Title: Escherichia coli treB (PTS system trehalose-specific EIIBC component)

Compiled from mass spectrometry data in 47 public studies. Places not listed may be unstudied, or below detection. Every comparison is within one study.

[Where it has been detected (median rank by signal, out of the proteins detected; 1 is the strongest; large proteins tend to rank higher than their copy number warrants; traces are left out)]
- cultured cells (Escherichia coli with Escherichia virus T7) | rank 390 of 2700 (1 study)
- cultured cells | rank 450 of 1900 (34 studies, middle half 200 to 680)
- cultured cells (Escherichia coli with Piromyces finnis) | rank 560 of 1600 (1 study)
- adhered cells | rank 500 of 950 (1 study)
- biofilm | rank 1200 of 2400 (1 study)
- cultured cells (Escherichia coli with Escherichia phage hildybeyeler) | rank 1300 of 2400 (1 study)

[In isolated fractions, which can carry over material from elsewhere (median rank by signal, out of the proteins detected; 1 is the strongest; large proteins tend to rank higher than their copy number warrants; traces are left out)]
- cultured cells, Tris/SDS-soluble fraction | rank 6 of 650 (1 study)
- cultured cells, Tris/Triton X-100-soluble fraction | rank 15 of 820 (1 study)
- cultured cells, inclusion bodies | rank 37 of 1100 (1 study)
- cultured cells, membrane vesicles, gradient fraction 4 | rank 93 of 2000 (1 study)
- cultured cells, membrane vesicles, gradient fraction 5 | rank 110 of 2000 (1 study)
- cultured cells, membrane vesicles, gradient fraction 3 | rank 99 of 1600 (1 study)
- cultured cells, membrane vesicles, gradient fraction 6 | rank 120 of 2000 (1 study)
- cultured cells, membrane vesicles, gradient fraction 7 | rank 170 of 2000 (1 study)
- cultured cells, membranes | rank 180 of 2000 (1 study)
- cultured cells, membrane vesicles, gradient fraction 11 | rank 180 of 1900 (1 study)
- cultured cells, insoluble fraction | rank 170 of 1500 (2 studies, 21 to 320)
- cultured cells, membrane vesicles | rank 210 of 1500 (1 study)
- cultured cells, membrane vesicles, gradient fraction 8 | rank 240 of 2000 (1 study)

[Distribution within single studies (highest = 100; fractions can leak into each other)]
- fractions of cultured cells: membrane vesicles, gradient fraction 4 100, membrane vesicles, gradient fraction 3 86, membrane vesicles, gradient fraction 5 81, membrane vesicles, gradient fraction 6 67, down to membrane vesicles 39
- fractions of cultured cells: Tris/SDS-soluble fraction 100, Tris/Triton X-100-soluble fraction 90, Tris-soluble fraction 1

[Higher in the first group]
- soft HA gel (44 Pa) vs stiffer HA gel (2 kPa), in Escherichia coli K-12 cells adhered for 3 h to hyaluronic acid hydrogels: 2.5× (n=3)
- editing-deficient IleRS vs wild-type IleRS, both with clpB deletion and valine added, in Escherichia coli K-12 cells: quantified only in ed dclpB Val (n=4)
- valine added vs no addition, editing-deficient IleRS, in Escherichia coli K-12 cells: 2.9× (n=4)
- periplasmic hGH production (DsbA signal peptide) vs empty vector, in Escherichia coli W3110 Δrha cells carrying a rhamnose-inducible expression vector, grown in LB: 5.8× (n=3)
- periplasmic hGH production (Hbp signal peptide) vs empty vector, in Escherichia coli W3110 Δrha cells carrying a rhamnose-inducible expression vector, grown in LB: 8.4× (n=3)
- periplasmic hGH production (OmpA signal peptide) vs empty vector, in Escherichia coli W3110 Δrha cells carrying a rhamnose-inducible expression vector, grown in LB: 8.4× (n=3)
- periplasmic hGH production (PhoA signal peptide) vs empty vector, in Escherichia coli W3110 Δrha cells carrying a rhamnose-inducible expression vector, grown in LB: 2× (n=3)
- tusA deletion vs wild type, in Escherichia coli BW25113 cells grown anaerobically in LB with nitrate: 3× (n=3)
- mnmA deletion vs wild type, in Escherichia coli BW25113 cells grown anaerobically in LB with nitrate: 2.7× (n=3)
- stationary phase (22 h) vs exponential phase (3 h), in Escherichia coli BLR(DE3) cells grown in Luria Bertani broth: 4.2× (n=5)
- lyophilized vs flash-frozen cell pellets before bead-beating, in cultured Escherichia coli K-12 MG1655 cells grown in LB broth: 5× (n=5)

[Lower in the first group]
- L31 deletion vs wild type, in Escherichia coli K-12 MG1655 cells: 1.6× (n=3)
- dnaKJ and lon deletion vs wild type, in Escherichia coli MG1655 cells grown in LB: 1.5× (n=2)
- aerobic vs anaerobic growth, wild type, in Escherichia coli K-12 MG1655 cells grown in MOPS glucose minimal medium: 7.7× (n=3)
- nitroxoline-resistant mutant M1 vs wild type, in Escherichia coli ATCC 25922 grown to early stationary phase in Mueller-Hinton broth: 3.5× (n=4)
- nitroxoline-resistant mutant M7 vs wild type, in Escherichia coli ATCC 25922 grown to early stationary phase in Mueller-Hinton broth: 2.4× (n=4)
- nitroxoline-resistant mutant M10 vs wild type, in Escherichia coli ATCC 25922 grown to early stationary phase in Mueller-Hinton broth: 3.1× (n=4)
- lon E240K suppressor vs rnpA49 parent, both at 30 C, in Escherichia coli K-12 MG1655 cultures: 1.9× (n=2)
- lon E240K suppressor vs rnpA49 parent, both at 40 C, in Escherichia coli K-12 MG1655 cultures: 1.8× (n=2)
- 5x rnpA49 amplification vs rnpA49 parent, both at 30 C, in Escherichia coli K-12 MG1655 cultures: 1.6× (n=2)
- 5x rnpA49 amplification vs rnpA49 parent, both at 40 C, in Escherichia coli K-12 MG1655 cultures: 1.8× (n=2)
- recA deletion vs wild type, both treated with ciprofloxacin, in Escherichia coli ATCC 25922 cultures in LB medium: 1.6× (n=6)
- recA deletion vs wild type, both treated with ciprofloxacin, in Escherichia coli clinical isolate FI14 cultures in LB medium: 2× (n=6)
- 2,2'-dipyridyl (iron chelation) vs no chelator, in tusA deletion, in Escherichia coli BW25113 cells grown anaerobically in LB with nitrate: 2.8× (n=3)

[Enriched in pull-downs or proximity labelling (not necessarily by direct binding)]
- RpoB-SPA pull-down vs untagged K12 mock pull-down, in anti-FLAG pull-downs from Escherichia coli K12 lysate with TEV elution: 11× (n=3, technical repeats)
- SecY-SPA pull-down vs control pull-down, in anti-FLAG pull-downs of peptidisc-reconstituted membrane proteome from Escherichia coli K-12 cells: quantified only in SecY bait (n=3)

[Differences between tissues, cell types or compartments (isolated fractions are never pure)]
- Tris/Triton X-100-soluble fraction vs Tris-soluble fraction, in Escherichia coli K-12 MG1655 cells grown in LB to early stationary phase: 100× higher (n=3)
- Tris/SDS-soluble fraction vs Tris-soluble fraction, in Escherichia coli K-12 MG1655 cells grown in LB to early stationary phase: 63× higher (n=3)